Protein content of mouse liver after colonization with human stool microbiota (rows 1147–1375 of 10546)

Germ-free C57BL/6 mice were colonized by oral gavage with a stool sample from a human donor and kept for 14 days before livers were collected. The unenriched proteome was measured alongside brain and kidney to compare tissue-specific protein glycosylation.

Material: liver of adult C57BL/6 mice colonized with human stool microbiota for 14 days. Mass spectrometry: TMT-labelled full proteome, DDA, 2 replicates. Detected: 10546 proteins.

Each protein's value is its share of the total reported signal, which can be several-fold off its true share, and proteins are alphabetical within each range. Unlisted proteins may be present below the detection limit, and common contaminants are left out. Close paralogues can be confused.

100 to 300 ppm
symbol	accession	protein name
Abhd11	Q8K4F5	sn-1-specific diacylglycerol lipase ABHD11
Acox3	Q9EPL9	Peroxisomal acyl-coenzyme A oxidase 3
Acp1	Q9D358	Low molecular weight phosphotyrosine protein phosphatase
Acsl4	Q9QUJ7	Long-chain-fatty-acid--CoA ligase 4
Actr2	P61161	Actin-related protein 2
Ahsa1	Q8BK64	Activator of 90 kDa heat shock protein ATPase homolog 1
Ahsg	P29699	Alpha-2-HS-glycoprotein
Ak4	Q9WUR9	Adenylate kinase 4, mitochondrial
Alcam	Q61490	CD166 antigen
Aldh16a1	Q571I9	Aldehyde dehydrogenase family 16 member A1
Ank3	G5E8K5	Ankyrin-3
Ankfy1	Q810B6	Rabankyrin-5
Anxa11	P97384	Annexin A11
Anxa4	P97429	Annexin A4
Ap1m1	P35585	AP-1 complex subunit mu-1
Ap3b1	Q9Z1T1	AP-3 complex subunit beta-1
Arf3	P61205	ADP-ribosylation factor 3
Arhgef12	Q8R4H2	Rho guanine nucleotide exchange factor 12
Arpc1a	Q9R0Q6	Actin-related protein 2/3 complex subunit 1A
Arpc4	P59999	Actin-related protein 2/3 complex subunit 4
As3mt	Q91WU5	Arsenite methyltransferase
Atp5pf	P97450	ATP synthase peripheral stalk subunit F6, mitochondrial
Atp6v1c1	Q9Z1G3	V-type proton ATPase subunit C 1
Atxn2	O70305	Ataxin-2
B2m	P01887	Beta-2-microglobulin
Birc6	O88738	Dual E2 ubiquitin-conjugating enzyme/E3 ubiquitin-protein ligase BIRC6
C5	P06684	Complement C5
Cad	B2RQC6	Multifunctional protein CAD
Calb1	P12658	Calbindin
Capza2	P47754	F-actin-capping protein subunit alpha-2
Ccar1	Q8CH18	Cell division cycle and apoptosis regulator protein 1
Ccdc47	Q9D024	PAT complex subunit CCDC47
Ccs	Q9WU84	Copper chaperone for superoxide dismutase
Cd2ap	Q9JLQ0	CD2-associated protein
Cdc42	P60766	Cell division control protein 42 homolog
Cela3b	Q9CQ52	Chymotrypsin-like elastase family member 3B
Cers2	Q924Z4	Ceramide synthase 2
Cfb	P04186	Complement factor B
Cfl2	P45591	Cofilin-2
Cgnl1	Q6AW69	Cingulin-like protein 1
Clint1	Q99KN9	Clathrin interactor 1
Cltb	Q6IRU5	Clathrin light chain B
Col14a1	Q80X19	Collagen alpha-1(XIV) chain
Col6a2	Q02788	Collagen alpha-2(VI) chain
Cops2	P61202	COP9 signalosome complex subunit 2
Cops5	O35864	COP9 signalosome complex subunit 5
Coq9	Q8K1Z0	Ubiquinone biosynthesis protein COQ9, mitochondrial
Coro1c	Q9WUM4	Coronin-1C
Cotl1	Q9CQI6	Coactosin-like protein
Cox7c	P17665	Cytochrome c oxidase subunit 7C, mitochondrial
Cpa1	Q7TPZ8	Carboxypeptidase A1
Cpne3	Q8BT60	Copine-3
Cpq	Q9WVJ3	Carboxypeptidase Q
Cstb	Q62426	Cystatin-B
Cul1	Q9WTX6	Cullin-1
Cul4b	A2A432	Cullin-4B
Cyp2b10	P12791	Cytochrome P450 2B10
Ddx46	Q569Z5	Probable ATP-dependent RNA helicase DDX46
Dglucy	Q8BH86	D-glutamate cyclase, mitochondrial
Dhx15	O35286	ATP-dependent RNA helicase DHX15
Dhx29	Q6PGC1	ATP-dependent RNA helicase DHX29
Dmxl2	Q8BPN8	DmX-like protein 2
Dnajb11	Q99KV1	DnaJ homolog subfamily B member 11
Dnajc11	Q5U458	DnaJ homolog subfamily C member 11
Dpp6	Q9Z218	A-type potassium channel modulatory protein DPP6
Dync1li1	Q8R1Q8	Cytoplasmic dynein 1 light intermediate chain 1
Efl1	Q8C0D5	Elongation factor-like GTPase 1
Eif2a	Q8BJW6	Eukaryotic translation initiation factor 2A
Eif3b	Q8JZQ9	Eukaryotic translation initiation factor 3 subunit B
Eif3h	Q91WK2	Eukaryotic translation initiation factor 3 subunit H
Elob	P62869	Elongin-B
Elovl2	Q9JLJ4	Very long chain fatty acid elongase 2
Epb41l1	Q9Z2H5	Band 4.1-like protein 1
Eps15l1	Q60902	Epidermal growth factor receptor substrate 15-like 1
Etf1	Q8BWY3	Eukaryotic peptide chain release factor subunit 1
Fabp4	P04117	Fatty acid-binding protein, adipocyte
Fam136a	Q9CR98	Protein FAM136A
Farsa	Q8C0C7	Phenylalanine--tRNA ligase alpha subunit
Fdxr	Q61578	NADPH:adrenodoxin oxidoreductase, mitochondrial
Flad1	Q8R123	FAD synthase
G3bp1	P97855	Ras GTPase-activating protein-binding protein 1
G6pc1	P35576	Glucose-6-phosphatase catalytic subunit 1
Galk1	Q9R0N0	Galactokinase
Gba1	P17439	Lysosomal acid glucosylceramidase
Gcat	O88986	2-amino-3-ketobutyrate coenzyme A ligase, mitochondrial
Gda	Q9R111	Guanine deaminase
Glrx5	Q80Y14	Glutaredoxin-related protein 5, mitochondrial
Gpam	Q61586	Glycerol-3-phosphate acyltransferase 1, mitochondrial
Gpx4	O70325	Phospholipid hydroperoxide glutathione peroxidase GPX4
Gvin1	Q80SU7	Interferon-induced very large GTPase 1
H1-5	P43276	Histone H1.5
Hacd3	Q8K2C9	Very-long-chain (3R)-3-hydroxyacyl-CoA dehydratase 3
Hdhd2	Q3UGR5	Haloacid dehalogenase-like hydrolase domain-containing protein 2
Hectd1	Q69ZR2	E3 ubiquitin-protein ligase HECTD1
Hip1r	Q9JKY5	Huntingtin-interacting protein 1-related protein
Hmgn2	P09602	Non-histone chromosomal protein HMG-17
Hnmt	Q91VF2	Histamine N-methyltransferase
Hnrnpd	Q60668	Heterogeneous nuclear ribonucleoprotein D0
Hnrnpl	Q8R081	Heterogeneous nuclear ribonucleoprotein L
Hsd3b5	Q61694	NADPH-dependent 3-keto-steroid reductase Hsd3b5
Hsdl2	Q2TPA8	Hydroxysteroid dehydrogenase-like protein 2
Htt	P42859	Huntingtin
Ifi47	Q61635	GTP-binding protein
Ilf3	Q9Z1X4	Interleukin enhancer-binding factor 3
Impa1	O55023	Inositol monophosphatase 1
Impdh2	P24547	Inosine-5'-monophosphate dehydrogenase 2
Ipo5	Q8BKC5	Importin-5
Ipo7	Q9EPL8	Importin-7
Itga1	Q3V3R4	Integrin alpha-1
Jup	Q02257	Junction plakoglobin
Kif21a	Q9QXL2	Kinesin-like protein KIF21A
Klc4	Q9DBS5	Kinesin light chain 4
L2hgdh	Q91YP0	L-2-hydroxyglutarate dehydrogenase, mitochondrial
Lama5	Q61001	Laminin subunit alpha-5
Lamb2	Q61292	Laminin subunit beta-2
Lamc1	P02468	Laminin subunit gamma-1
Lgals9	O08573	Galectin-9
Lmo7	E9PYF4	LIM domain only 7
Magt1	Q9CQY5	Dolichyl-diphosphooligosaccharide--protein glycosyltransferase subunit MAGT1
Man1a1	P45700	Mannosyl-oligosaccharide 1,2-alpha-mannosidase IA
Manf	Q9CXI5	Mesencephalic astrocyte-derived neurotrophic factor
Mapk1	P63085	Mitogen-activated protein kinase 1
Mapre3	Q6PER3	Microtubule-associated protein RP/EB family member 3
Mavs	Q8VCF0	Mitochondrial antiviral-signaling protein
Mocs1	Q5RKZ7	Molybdenum cofactor biosynthesis protein 1
Mogs	Q80UM7	Mannosyl-oligosaccharide glucosidase
Mov10	P23249	Putative helicase MOV-10
Mrpl3	Q99N95	Large ribosomal subunit protein uL3m
Mtor	Q9JLN9	Serine/threonine-protein kinase mTOR
Mtpn	P62774	Myotrophin
Mtus1	Q5HZI1	Microtubule-associated tumor suppressor 1 homolog
Myl9	Q9CQ19	Myosin regulatory light polypeptide 9
Myo1d	Q5SYD0	Unconventional myosin-Id
Naa25	Q8BWZ3	N-alpha-acetyltransferase 25, NatB auxiliary subunit
Naxe	Q8K4Z3	NAD(P)H-hydrate epimerase
Nbea	Q9EPN1	Neurobeachin
Ndufb5	Q9CQH3	NADH dehydrogenase [ubiquinone] 1 beta subcomplex subunit 5, mitochondrial
Ndufb6	Q3UIU2	NADH dehydrogenase [ubiquinone] 1 beta subcomplex subunit 6
Ndufs5	Q99LY9	NADH dehydrogenase [ubiquinone] iron-sulfur protein 5
Ndufs8	Q8K3J1	NADH dehydrogenase [ubiquinone] iron-sulfur protein 8, mitochondrial
Nedd4	P46935	E3 ubiquitin-protein ligase NEDD4
Nid1	P10493	Nidogen-1
Nln	Q91YP2	Neurolysin, mitochondrial
Nmi	O35309	N-myc-interactor
Nmt1	O70310	Glycylpeptide N-tetradecanoyltransferase 1
Nploc4	P60670	Nuclear protein localization protein 4 homolog
Ociad1	Q9CRD0	OCIA domain-containing protein 1
Pacsin2	Q9WVE8	Protein kinase C and casein kinase substrate in neurons protein 2
Paics	Q9DCL9	Bifunctional phosphoribosylaminoimidazole carboxylase/phosphoribosylaminoimidazole succinocarboxamide synthetase
Pakap	O54931	PALM2-AKAP2 fusion protein
Pdap1	Q3UHX2	28 kDa heat- and acid-stable phosphoprotein
Pdcd5	P56812	Programmed cell death protein 5
Pdlim5	Q8CI51	PDZ and LIM domain protein 5
Pdxk	Q8K183	Pyridoxal kinase
Pex1	Q5BL07	Peroxisomal ATPase PEX1
Pfas	Q5SUR0	Phosphoribosylformylglycinamidine synthase
Phkb	Q7TSH2	Phosphorylase b kinase regulatory subunit beta
Picalm	Q7M6Y3	Phosphatidylinositol-binding clathrin assembly protein
Pitpna	P53810	Phosphatidylinositol transfer protein alpha isoform
Pitpnb	P53811	Phosphatidylinositol transfer protein beta isoform
Plaa	P27612	Phospholipase A-2-activating protein
Plxnb2	B2RXS4	Plexin-B2
Pmm2	Q9Z2M7	Phosphomannomutase 2
Ppm1a	P49443	Protein phosphatase 1A
Prkaca	P05132	cAMP-dependent protein kinase catalytic subunit alpha
Prpsap1	Q9D0M1	Phosphoribosyl pyrophosphate synthase-associated protein 1
Prrc1	Q3UPH1	Protein PRRC1
Prxl2a	Q9CYH2	Peroxiredoxin-like 2A
Psap	Q61207	Prosaposin
Psma2	P49722	Proteasome subunit alpha type-2
Psmd14	O35593	26S proteasome non-ATPase regulatory subunit 14
Psmd8	Q9CX56	26S proteasome non-ATPase regulatory subunit 8
Psmd9	Q9CR00	26S proteasome non-ATPase regulatory subunit 9
Ptgr2	Q8VDQ1	Prostaglandin reductase 2
Ptpn11	P35235	Tyrosine-protein phosphatase non-receptor type 11
Pygb	Q8CI94	Glycogen phosphorylase, brain form
Rab14	Q91V41	Ras-related protein Rab-14
Rab18	P35293	Ras-related protein Rab-18
Rab5c	P35278	Ras-related protein Rab-5C
Rigi	Q6Q899	Antiviral innate immune response receptor RIG-I
Rmdn1	Q9DCV4	Regulator of microtubule dynamics protein 1
Rnpep	Q8VCT3	Aminopeptidase B
Rps17	P63276	Small ribosomal subunit protein eS17
Samhd1	Q60710	Deoxynucleoside triphosphate triphosphohydrolase SAMHD1
Sar1b	Q9CQC9	Small COPII coat GTPase SAR1B
Sars1	P26638	Serine--tRNA ligase, cytoplasmic
Scd1	P13516	Acyl-CoA desaturase 1
Scpep1	Q920A5	Retinoid-inducible serine carboxypeptidase
Sec23ip	Q6NZC7	SEC23-interacting protein
Sec24a	Q3U2P1	Protein transport protein Sec24A
Septin8	Q8CHH9	Septin-8
Serpinb6	Q60854	Serpin B6
Shtn1	Q8K2Q9	Shootin-1
Skt	A2AQ25	Sickle tail protein
Slc22a28	B2RT89	Predicted gene, EG434674
Smarcc2	Q6PDG5	SWI/SNF complex subunit SMARCC2
Sntb1	Q99L88	Beta-1-syntrophin
Snx5	Q9D8U8	Sorting nexin-5
Spcs2	Q9CYN2	Signal peptidase complex subunit 2
Srsf2	Q62093	Serine/arginine-rich splicing factor 2
Ssr1	Q9CY50	Translocon-associated protein subunit alpha
Stat1	P42225	Signal transducer and activator of transcription 1
Supt16h	Q920B9	FACT complex subunit SPT16
Tagln2	Q9WVA4	Transgelin-2
Tfam	P40630	Transcription factor A, mitochondrial
Tjp2	Q9Z0U1	Tight junction protein 2
Tmed10	Q9D1D4	Transmembrane emp24 domain-containing protein 10
Tmed4	Q8R1V4	Transmembrane emp24 domain-containing protein 4
Tmem205	Q91XE8	Transmembrane protein 205
Tmem214	Q8BM55	Transmembrane protein 214
Tmpo	Q61033	Lamina-associated polypeptide 2, isoforms alpha/zeta
Tpm1	P58771	Tropomyosin alpha-1 chain
Tpp1	O89023	Tripeptidyl-peptidase 1
Trim25	Q61510	E3 ubiquitin/ISG15 ligase TRIM25
Trim28	Q62318	Transcription intermediary factor 1-beta
Tuba4a	P68368	Tubulin alpha-4A chain
Txnrd2	Q9JLT4	Thioredoxin reductase 2, mitochondrial
Ubap2l	Q80X50	Ubiquitin-associated protein 2-like
Ube2n	P61089	Ubiquitin-conjugating enzyme E2 N
Ube2v1	Q9CZY3	Ubiquitin-conjugating enzyme E2 variant 1
Ubxn1	Q922Y1	UBX domain-containing protein 1
Umps	P13439	Uridine 5'-monophosphate synthase
Uqcrh	P99028	Cytochrome b-c1 complex subunit 6, mitochondrial
Usp10	P52479	Ubiquitin carboxyl-terminal hydrolase 10
Vwa5a	Q99KC8	von Willebrand factor A domain-containing protein 5A
Ybx1	P62960	Y-box-binding protein 1
Zc3h15	Q3TIV5	Zinc finger CCCH domain-containing protein 15
Zmpste24	Q80W54	CAAX prenyl protease 1 homolog
Zzef1	Q5SSH7	Zinc finger ZZ-type and EF-hand domain-containing protein 1